atp5if1b, ATPase inhibitor B, mitochondrial, Danio rerio

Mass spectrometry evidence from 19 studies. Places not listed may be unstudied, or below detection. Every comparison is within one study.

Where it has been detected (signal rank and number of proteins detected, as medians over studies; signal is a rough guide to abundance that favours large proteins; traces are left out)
- larval trunk	rank 81 of 5700 (1 study)
- brain	rank 31 of 800 (1 study)
- heart atrium	rank 46 of 830 (1 study)
- ventricle	rank 160 of 5000 (1 study)
- atrium	rank 200 of 5300 (1 study)
- medulla oblongata	rank 74 of 580 (1 study)
- telencephalon	rank 83 of 420 (2 studies, 35 to 130)
- liver	rank 310 of 5200 (1 study)
- tectum and habenula	rank 130 of 720 (1 study)
- heart	rank 220 of 1200 (1 study)
- retina	rank 340 of 1300 (1 study)
- sperm	rank 880 of 4700 (1 study)
- larva	rank 890 of 3700 (2 studies, 860 to 930)
- eye	rank 810 of 2700 (1 study)
- PAC2 cells	rank 1400 of 6400 (1 study)
- testis	rank 720 of 1100 (1 study)
- embryo	rank 1800 of 5700 (2 studies, 850 to 2800)
- endothelial cells	rank 1200 of 2000 (1 study)

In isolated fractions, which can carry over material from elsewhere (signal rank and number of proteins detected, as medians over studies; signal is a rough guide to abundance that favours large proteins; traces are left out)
- skeletal muscle, mitochondria	rank 170 of 1100 (1 study)